== Striatin 4 (STRN4), Chlorocebus sabaeus [A0A0D9S2D0] ==

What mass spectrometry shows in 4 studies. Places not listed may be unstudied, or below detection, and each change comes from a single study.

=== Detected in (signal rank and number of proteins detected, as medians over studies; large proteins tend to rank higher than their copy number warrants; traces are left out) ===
Vero E6 cells	rank 1700 of 5100 (2 studies)
Vero E6 cells (Chlorocebus sabaeus with Severe acute respiratory syndrome coronavirus 2)	rank 1600 of 4400 (3 studies, 1500 to 1800)
COS-7 cells	rank 2900 of 7900 (1 study)